Title: PHF5A (PHD finger protein 5A) in Sus scrofa

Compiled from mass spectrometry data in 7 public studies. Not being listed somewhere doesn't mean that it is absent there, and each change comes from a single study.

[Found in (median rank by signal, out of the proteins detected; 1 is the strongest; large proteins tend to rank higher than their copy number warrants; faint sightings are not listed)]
pancreatic ductal organoids  #1200 of 8300 (1 study)
pancreas  #1700 of 6500 (2 studies, 1600 to 1700)
liver  #2100 of 5600 (1 study)
endometrium  #2100 of 5100 (1 study)
lung  #2500 of 6100 (1 study)
longissimus dorsi muscle  #2500 of 5100 (1 study)